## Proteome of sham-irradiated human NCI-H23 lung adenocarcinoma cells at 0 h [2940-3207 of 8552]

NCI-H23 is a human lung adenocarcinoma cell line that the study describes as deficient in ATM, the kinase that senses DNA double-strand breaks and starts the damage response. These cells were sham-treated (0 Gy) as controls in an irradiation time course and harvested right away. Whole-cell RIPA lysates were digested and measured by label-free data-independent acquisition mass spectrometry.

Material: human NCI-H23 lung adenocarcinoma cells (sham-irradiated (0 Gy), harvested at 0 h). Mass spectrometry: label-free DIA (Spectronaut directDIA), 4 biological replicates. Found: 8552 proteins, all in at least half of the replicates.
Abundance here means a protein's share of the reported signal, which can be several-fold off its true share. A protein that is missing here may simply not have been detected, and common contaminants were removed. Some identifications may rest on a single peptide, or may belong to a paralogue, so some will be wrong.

| Rank | Gene name | Protein name | Amount (ppm) |
| --- | --- | --- | --- |
| 2940 | CDH1 | Cadherin-1 | 34 |
| 2941 | RAB11A | Ras-related protein Rab-11A | 34 |
| 2942 | VPS51 | Vacuolar protein sorting-associated protein 51 homolog | 34 |
| 2943 | CDS2 | Phosphatidate cytidylyltransferase 2 | 34 |
| 2944 | NRF1 | Nuclear respiratory factor 1 | 34 |
| 2945 | ADPRM | Manganese-dependent ADP-ribose/CDP-alcohol diphosphatase | 34 |
| 2946 | CCDC9 | Coiled-coil domain-containing protein 9 | 34 |
| 2947 | HACD2 | Very-long-chain (3R)-3-hydroxyacyl-CoA dehydratase 2 | 34 |
| 2948 | TRUB1 | Pseudouridylate synthase TRUB1 | 34 |
| 2949 | NECAP1 | Adaptin ear-binding coat-associated protein 1 | 34 |
| 2950 | ARID1B | AT-rich interactive domain-containing protein 1B | 34 |
| 2951 | RBM22 | Pre-mRNA-splicing factor RBM22 | 34 |
| 2952 | EFNA1 | Ephrin-A1 | 34 |
| 2953 | KIRREL1 | Kin of IRRE-like protein 1 | 34 |
| 2954 | PTX3 | Pentraxin-related protein PTX3 | 33 |
| 2955 | THOP1 | Thimet oligopeptidase | 33 |
| 2956 | MTBP | Mdm2-binding protein | 33 |
| 2957 | CUX1 | Homeobox protein cut-like 1 | 33 |
| 2958 | RBM7 | RNA-binding protein 7 | 33 |
| 2959 | SUN1 | SUN domain-containing protein 1 | 33 |
| 2960 | ARHGEF7 | Rho guanine nucleotide exchange factor 7 | 33 |
| 2961 | PTK7 | Inactive tyrosine-protein kinase 7 | 33 |
| 2962 | NF1 | Neurofibromin | 33 |
| 2963 | HERC4 | Probable E3 ubiquitin-protein ligase HERC4 | 33 |
| 2964 | KLF16 | Krueppel-like factor 16 | 33 |
| 2965 | PRKRA | Interferon-inducible double-stranded RNA-dependent protein kinase activator A | 33 |
| 2966 | MITD1 | MIT domain-containing protein 1 | 33 |
| 2967 | GNE | Bifunctional UDP-N-acetylglucosamine 2-epimerase/N-acetylmannosamine kinase | 33 |
| 2968 | CUL4A | Cullin-4A | 33 |
| 2969 | APP | Amyloid-beta precursor protein | 33 |
| 2970 | PFDN4 | Prefoldin subunit 4 | 33 |
| 2971 | RABAC1 | Prenylated Rab acceptor protein 1 | 33 |
| 2972 | PDK1 | [Pyruvate dehydrogenase (acetyl-transferring)] kinase isozyme 1, mitochondrial | 33 |
| 2973 | DDX41 | Probable ATP-dependent RNA helicase DDX41 | 33 |
| 2974 | SLC12A2 | Solute carrier family 12 member 2 | 33 |
| 2975 | CHCHD4 | Mitochondrial intermembrane space import and assembly protein 40 | 33 |
| 2976 | QRSL1 | Glutamyl-tRNA(Gln) amidotransferase subunit A, mitochondrial | 33 |
| 2977 | RPS6KA3 | Ribosomal protein S6 kinase alpha-3 | 33 |
| 2978 | TRAPPC1 | Trafficking protein particle complex subunit 1 | 33 |
| 2979 | STX18 | Syntaxin-18 | 33 |
| 2980 | SERINC1 | Serine incorporator 1 | 33 |
| 2981 | RAB2B | Ras-related protein Rab-2B | 33 |
| 2982 | NIBAN2 | Protein Niban 2 | 33 |
| 2983 | TXNDC9 | Thioredoxin domain-containing protein 9 | 33 |
| 2984 | COG5 | Conserved oligomeric Golgi complex subunit 5 | 33 |
| 2985 | UNC93B1 | Protein unc-93 homolog B1 | 33 |
| 2986 | LUZP1 | Leucine zipper protein 1 | 33 |
| 2987 | MIOS | GATOR2 complex protein MIOS | 33 |
| 2988 | ANKLE2 | Ankyrin repeat and LEM domain-containing protein 2 | 33 |
| 2989 | GPX1 | Glutathione peroxidase 1 | 33 |
| 2990 | UBE2T | Ubiquitin-conjugating enzyme E2 T | 33 |
| 2991 | PIGS | GPI-anchor transamidase component PIGS | 33 |
| 2992 | ARHGDIA | Rho GDP-dissociation inhibitor 1 | 33 |
| 2993 | ATF7IP | Activating transcription factor 7-interacting protein 1 | 33 |
| 2994 | GJC1 | Gap junction gamma-1 protein | 33 |
| 2995 | PTRH1 | Peptidyl-tRNA hydrolase | 33 |
| 2996 | SEC23IP | SEC23-interacting protein | 33 |
| 2997 | CBL | E3 ubiquitin-protein ligase CBL | 33 |
| 2998 | CCNH | Cyclin-H | 33 |
| 2999 | FAF1 | FAS-associated factor 1 | 33 |
| 3000 | PLAUR | Urokinase plasminogen activator surface receptor | 33 |
| 3001 | AARS2 | Alanine--tRNA ligase, mitochondrial | 33 |
| 3002 | SFXN2 | Sideroflexin-2 | 33 |
| 3003 | MAP7D3 | MAP7 domain-containing protein 3 | 33 |
| 3004 | BOD1 | Biorientation of chromosomes in cell division protein 1 | 33 |
| 3005 | ADPRS | ADP-ribosylhydrolase ARH3 | 33 |
| 3006 | CPNE5 | Copine-5 | 33 |
| 3007 | MED14 | Mediator of RNA polymerase II transcription subunit 14 | 33 |
| 3008 | DPP9 | Dipeptidyl peptidase 9 | 33 |
| 3009 | ZNF638 | Zinc finger protein 638 | 33 |
| 3010 | CAPZA2 | F-actin-capping protein subunit alpha-2 | 33 |
| 3011 | OSGEP | tRNA N6-adenosine threonylcarbamoyltransferase | 33 |
| 3012 | IL6ST | Interleukin-6 receptor subunit beta | 32 |
| 3013 | ZCRB1 | Zinc finger CCHC-type and RNA-binding motif-containing protein 1 | 32 |
| 3014 | GTF2F2 | General transcription factor IIF subunit 2 | 32 |
| 3015 | CDC34 | Ubiquitin-conjugating enzyme E2 R1 | 32 |
| 3016 | TATDN1 | Deoxyribonuclease TATDN1 | 32 |
| 3017 | GMEB1 | Glucocorticoid modulatory element-binding protein 1 | 32 |
| 3018 | DYRK1A | Dual specificity tyrosine-phosphorylation-regulated kinase 1A | 32 |
| 3019 | NAA35 | N-alpha-acetyltransferase 35, NatC auxiliary subunit | 32 |
| 3020 | CRELD2 | Protein disulfide isomerase CRELD2 | 32 |
| 3021 | OPLAH | 5-oxoprolinase | 32 |
| 3022 | PCCA | Propionyl-CoA carboxylase alpha chain, mitochondrial | 32 |
| 3023 | SPRYD7 | SPRY domain-containing protein 7 | 32 |
| 3024 | UQCC5 | Ubiquinol-cytochrome c reductase complex assembly factor 5 | 32 |
| 3025 | STUB1 | E3 ubiquitin-protein ligase CHIP | 32 |
| 3026 | ZNF622 | Cytoplasmic 60S subunit biogenesis factor ZNF622 | 32 |
| 3027 | PARD6B | Partitioning defective 6 homolog beta | 32 |
| 3028 | RAMAC | RNA guanine-N7 methyltransferase activating subunit | 32 |
| 3029 | CHMP2B | Charged multivesicular body protein 2b | 32 |
| 3030 | NKRF | NFKB repressing factor | 32 |
| 3031 | MSTO1 | Protein misato homolog 1 | 32 |
| 3032 | TAOK1 | Serine/threonine-protein kinase TAO1 | 32 |
| 3033 | STK4 | Serine/threonine-protein kinase 4 | 32 |
| 3034 | EEA1 | Early endosome antigen 1 | 32 |
| 3035 | ARID2 | AT-rich interactive domain-containing protein 2 | 32 |
| 3036 | POU2F1 | POU domain, class 2, transcription factor 1 | 32 |
| 3037 | NRAP | Nebulin-related-anchoring protein | 32 |
| 3038 | SLCO1C1 | Solute carrier organic anion transporter family member 1C1 | 32 |
| 3039 | PPP6R3 | Serine/threonine-protein phosphatase 6 regulatory subunit 3 | 32 |
| 3040 | RBFOX2 | RNA binding protein fox-1 homolog 2 | 32 |
| 3041 | PTPN23 | Tyrosine-protein phosphatase non-receptor type 23 | 32 |
| 3042 | RAB3GAP1 | Rab3 GTPase-activating protein catalytic subunit | 32 |
| 3043 | NNMT | Nicotinamide N-methyltransferase | 32 |
| 3044 | PXN | Paxillin | 32 |
| 3045 | TRIM33 | E3 ubiquitin-protein ligase TRIM33 | 32 |
| 3046 | NAV3 | Neuron navigator 3 | 32 |
| 3047 | KAT8 | Histone acetyltransferase KAT8 | 32 |
| 3048 | FMNL2 | Formin-like protein 2 | 32 |
| 3049 | GOLM1 | Golgi membrane protein 1 | 32 |
| 3050 | ANKFY1 | Rabankyrin-5 | 32 |
| 3051 | RCL1 | RNA 3'-terminal phosphate cyclase-like protein | 32 |
| 3052 | OS9 | Protein OS-9 | 32 |
| 3053 | ISY1 | Pre-mRNA-splicing factor ISY1 homolog | 32 |
| 3054 | SPRY4 | Protein sprouty homolog 4 | 32 |
| 3055 | STEEP1 | STING ER exit protein | 32 |
| 3056 | PPP1R8 | Nuclear inhibitor of protein phosphatase 1 | 32 |
| 3057 | TRAPPC4 | Trafficking protein particle complex subunit 4 | 32 |
| 3058 | SCAMP1 | Secretory carrier-associated membrane protein 1 | 32 |
| 3059 | ERI3 | ERI1 exoribonuclease 3 | 32 |
| 3060 | MEAF6 | Chromatin modification-related protein MEAF6 | 32 |
| 3061 | HGF | Hepatocyte growth factor | 32 |
| 3062 | FARP2 | FERM, ARH/RhoGEF and pleckstrin domain protein 2 | 32 |
| 3063 | FKBP15 | FK506-binding protein 15 | 32 |
| 3064 | ZNF579 | Zinc finger protein 579 | 31 |
| 3065 | CARM1 | Histone-arginine methyltransferase CARM1 | 31 |
| 3066 | SEMA4C | Semaphorin-4C | 31 |
| 3067 | QDPR | Dihydropteridine reductase | 31 |
| 3068 | COMMD1 | COMM domain-containing protein 1 | 31 |
| 3069 | CCN2 | CCN family member 2 | 31 |
| 3070 | SLX9 | Ribosome biogenesis protein SLX9 homolog | 31 |
| 3071 | TCIRG1 | V-type proton ATPase 116 kDa subunit a 3 | 31 |
| 3072 | TXNRD2 | Thioredoxin reductase 2, mitochondrial | 31 |
| 3073 | MAX | Protein max | 31 |
| 3074 | HSPA14 | Heat shock 70 kDa protein 14 | 31 |
| 3075 | NUF2 | Kinetochore protein Nuf2 | 31 |
| 3076 | BACC1 | BPTF-associated chromatin complex component 1 | 31 |
| 3077 | DHX16 | Pre-mRNA-splicing factor ATP-dependent RNA helicase DHX16 | 31 |
| 3078 | CLIC4 | Chloride intracellular channel protein 4 | 31 |
| 3079 | BLVRA | Biliverdin reductase A | 31 |
| 3080 | CDIPT | CDP-diacylglycerol--inositol 3-phosphatidyltransferase | 31 |
| 3081 | POLR1A | DNA-directed RNA polymerase I subunit RPA1 | 31 |
| 3082 | SEPTIN8 | Septin-8 | 31 |
| 3083 | NEMF | Ribosome quality control complex subunit NEMF | 31 |
| 3084 | UBQLN4 | Ubiquilin-4 | 31 |
| 3085 | SLC67A1 | Solute carrier family 67 member A1 | 31 |
| 3086 | THYN1 | Thymocyte nuclear protein 1 | 31 |
| 3087 | MTERF4 | Transcription termination factor 4, mitochondrial | 31 |
| 3088 | CLTB | Clathrin light chain B | 31 |
| 3089 | UQCC3 | Ubiquinol-cytochrome-c reductase complex assembly factor 3 | 31 |
| 3090 | CRNKL1 | Crooked neck-like protein 1 | 31 |
| 3091 | HPDL | 4-hydroxyphenylpyruvate dioxygenase-like protein | 31 |
| 3092 | PREP | Prolyl endopeptidase | 31 |
| 3093 | MYH14 | Myosin-14 | 31 |
| 3094 | SRC | Proto-oncogene tyrosine-protein kinase Src | 31 |
| 3095 | LSM4 | U6 snRNA-associated Sm-like protein LSm4 | 31 |
| 3096 | RAB3GAP2 | Rab3 GTPase-activating protein non-catalytic subunit | 31 |
| 3097 | NDUFAF5 | Arginine-hydroxylase NDUFAF5, mitochondrial | 31 |
| 3098 | LZIC | Protein LZIC | 31 |
| 3099 | MYH10 | Myosin-10 | 31 |
| 3100 | DMAC2L | ATP synthase subunit s, mitochondrial | 31 |
| 3101 | IDI1 | Isopentenyl-diphosphate Delta-isomerase 1 | 31 |
| 3102 | REL | Proto-oncogene c-Rel | 31 |
| 3103 | PPM1A | Protein phosphatase 1A | 31 |
| 3104 | CDH13 | Cadherin-13 | 31 |
| 3105 | ATXN2 | Ataxin 2 | 31 |
| 3106 | SRFBP1 | Serum response factor-binding protein 1 | 31 |
| 3107 | BRD8 | Bromodomain-containing protein 8 | 31 |
| 3108 | VPS35L | VPS35 endosomal protein-sorting factor-like | 31 |
| 3109 | RELA | Transcription factor p65 | 31 |
| 3110 | PRCC | Proline-rich protein PRCC | 31 |
| 3111 | LUC7L | Putative RNA-binding protein Luc7-like 1 | 31 |
| 3112 | PDCL3 | Phosducin-like protein 3 | 31 |
| 3113 | SPOCK2 | Testican-2 | 31 |
| 3114 | LSM12 | Protein LSM12 | 31 |
| 3115 | FASTKD1 | FAST kinase domain-containing protein 1, mitochondrial | 31 |
| 3116 | CEP170 | Centrosomal protein of 170 kDa | 31 |
| 3117 | OGFR | Opioid growth factor receptor | 31 |
| 3118 | SWAP70 | Switch-associated protein 70 | 31 |
| 3119 | RIF1 | Telomere-associated protein RIF1 | 30 |
| 3120 | KDM3B | Lysine-specific demethylase 3B | 30 |
| 3121 | MED10 | Mediator of RNA polymerase II transcription subunit 10 | 30 |
| 3122 | CDK12 | Cyclin-dependent kinase 12 | 30 |
| 3123 | SCAF11 | Protein SCAF11 | 30 |
| 3124 | SUDS3 | Sin3 histone deacetylase corepressor complex component SDS3 | 30 |
| 3125 | RNGTT | mRNA-capping enzyme | 30 |
| 3126 | ELP3 | Elongator complex protein 3 | 30 |
| 3127 | CBX4 | E3 SUMO-protein ligase CBX4 | 30 |
| 3128 | AATF | Protein AATF | 30 |
| 3129 | TRIQK | Triple QxxK/R motif-containing protein | 30 |
| 3130 | MRM2 | rRNA methyltransferase 2, mitochondrial | 30 |
| 3131 | PSMG3 | Proteasome assembly chaperone 3 | 30 |
| 3132 | UBAP2 | Ubiquitin-associated protein 2 | 30 |
| 3133 | UBE2V2 | Ubiquitin-conjugating enzyme E2 variant 2 | 30 |
| 3134 | THOC7 | THO complex subunit 7 | 30 |
| 3135 | CYP1B1 | Cytochrome P450 1B1 | 30 |
| 3136 | POTEKP | Putative beta-actin-like protein 3 | 30 |
| 3137 | NMNAT1 | Nicotinamide/nicotinic acid mononucleotide adenylyltransferase 1 | 30 |
| 3138 | ALDH6A1 | Methylmalonate-semialdehyde/malonate-semialdehyde dehydrogenase [acylating], mitochondrial | 30 |
| 3139 | ADGRG6 | Adhesion G-protein coupled receptor G6 | 30 |
| 3140 | RCC1L | RCC1-like G exchanging factor-like protein | 30 |
| 3141 | NOSIP | Nitric oxide synthase-interacting protein | 30 |
| 3142 | ZC3HAV1L | Zinc finger CCCH-type antiviral protein 1-like | 30 |
| 3143 | IQGAP2 | Ras GTPase-activating-like protein IQGAP2 | 30 |
| 3144 | UBE2E1 | Ubiquitin-conjugating enzyme E2 E1 | 30 |
| 3145 | GLRX5 | Glutaredoxin-related protein 5, mitochondrial | 30 |
| 3146 | MCUR1 | Mitochondrial calcium uniporter regulator 1 | 30 |
| 3147 | PCF11 | Pre-mRNA cleavage complex 2 protein Pcf11 | 30 |
| 3148 | EXOSC8 | Exosome complex component RRP43 | 30 |
| 3149 | RAD51AP1 | RAD51-associated protein 1 | 30 |
| 3150 | IL18 | Interleukin-18 | 30 |
| 3151 | PIH1D1 | PIH1 domain-containing protein 1 | 30 |
| 3152 | SLC30A1 | Proton-coupled zinc antiporter SLC30A1 | 30 |
| 3153 | ATF1 | Cyclic AMP-dependent transcription factor ATF-1 | 30 |
| 3154 | LARP7 | La-related protein 7 | 30 |
| 3155 | WDFY1 | WD repeat and FYVE domain-containing protein 1 | 30 |
| 3156 | RETREG3 | Reticulophagy regulator 3 | 30 |
| 3157 | SLC35A2 | UDP-galactose translocator | 30 |
| 3158 | VPS33A | Vacuolar protein sorting-associated protein 33A | 30 |
| 3159 | POLR1B | DNA-directed RNA polymerase I subunit RPA2 | 30 |
| 3160 | SUB1 | Activated RNA polymerase II transcriptional coactivator p15 | 30 |
| 3161 | WDR46 | WD repeat-containing protein 46 | 30 |
| 3162 | POLR2I | DNA-directed RNA polymerase II subunit RPB9 | 30 |
| 3163 | PBK | Lymphokine-activated killer T-cell-originated protein kinase | 30 |
| 3164 | ISCA1 | Iron-sulfur cluster assembly 1 homolog, mitochondrial | 30 |
| 3165 | EIF1 | Eukaryotic translation initiation factor 1 | 30 |
| 3166 | IBA57 | Iron-sulfur cluster assembly factor IBA57, mitochondrial | 30 |
| 3167 | NDUFB11 | NADH dehydrogenase [ubiquinone] 1 beta subcomplex subunit 11, mitochondrial | 30 |
| 3168 | B3GAT3 | Galactosylgalactosylxylosylprotein 3-beta-glucuronosyltransferase 3 | 30 |
| 3169 | PIK3R4 | Phosphoinositide 3-kinase regulatory subunit 4 | 30 |
| 3170 | RAB34 | Ras-related protein Rab-34 | 30 |
| 3171 | PARS2 | Probable proline--tRNA ligase, mitochondrial | 30 |
| 3172 | NUMBL | Numb-like protein | 30 |
| 3173 | KATNA1 | Katanin p60 ATPase-containing subunit A1 | 30 |
| 3174 | TMEM65 | Transmembrane protein 65 | 30 |
| 3175 | SNX9 | Sorting nexin | 30 |
| 3176 | STK26 | Serine/threonine-protein kinase 26 | 30 |
| 3177 | SELENOS | Selenoprotein S | 30 |
| 3178 | MAN2B1 | Lysosomal alpha-mannosidase | 30 |
| 3179 | RNF2 | E3 ubiquitin-protein ligase RING2 | 30 |
| 3180 | QSOX2 | Sulfhydryl oxidase 2 | 30 |
| 3181 | SF3B5 | Splicing factor 3B subunit 5 | 30 |
| 3182 | GEMIN4 | Gem-associated protein 4 | 29 |
| 3183 | C12orf57 | Protein C10 | 29 |
| 3184 | CNNM3 | Metal transporter CNNM3 | 29 |
| 3185 | CD99 | CD99 antigen | 29 |
| 3186 | CTSB | Cathepsin B | 29 |
| 3187 | PMVK | Phosphomevalonate kinase | 29 |
| 3188 | TIMM17A | Mitochondrial import inner membrane translocase subunit Tim17-A | 29 |
| 3189 | ALG3 | Dol-P-Man:Man(5)GlcNAc(2)-PP-Dol alpha-1,3-mannosyltransferase | 29 |
| 3190 | TCEAL4 | Transcription elongation factor A protein-like 4 | 29 |
| 3191 | APLP2 | Amyloid beta precursor like protein 2 | 29 |
| 3192 | CIAO2B | Cytosolic iron-sulfur assembly component 2B | 29 |
| 3193 | DDX28 | Probable ATP-dependent RNA helicase DDX28 | 29 |
| 3194 | ABHD14B | Putative protein-lysine deacylase ABHD14B | 29 |
| 3195 | TMEM161A | Transmembrane protein 161A | 29 |
| 3196 | DDX10 | Probable ATP-dependent RNA helicase DDX10 | 29 |
| 3197 | PURB | Transcriptional regulator protein Pur-beta | 29 |
| 3198 | TIGAR | Fructose-2,6-bisphosphatase TIGAR | 29 |
| 3199 | ORC6 | Origin recognition complex subunit 6 | 29 |
| 3200 | RTL8C | Retrotransposon Gag-like protein 8C | 29 |
| 3201 | HMGCL | Hydroxymethylglutaryl-CoA lyase, mitochondrial | 29 |
| 3202 | NUMB | Protein numb homolog | 29 |
| 3203 | BCL2L12 | Bcl-2-like protein 12 | 29 |
| 3204 | ETFDH | Electron transfer flavoprotein-ubiquinone oxidoreductase, mitochondrial | 29 |
| 3205 | CRK | Adapter molecule crk | 29 |
| 3206 | METTL17 | Ribosome assembly protein METTL17, mitochondrial | 29 |
| 3207 | CSNK2A1 | Casein kinase II subunit alpha | 29 |